PF3D7_1346200 (Nuclear import protein MOG1, putative), Plasmodium falciparum

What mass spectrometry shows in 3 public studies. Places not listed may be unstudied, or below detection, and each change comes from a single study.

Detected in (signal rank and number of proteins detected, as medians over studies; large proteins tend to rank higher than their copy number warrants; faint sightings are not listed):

* cultured cells: no. 1600 of 3900 (2 studies, 800 to 2400)
* gametocytes: no. 1800 of 4300 (1 study)
* asexual blood stage (Plasmodium falciparum with Homo sapiens): no. 2200 of 5900 (1 study)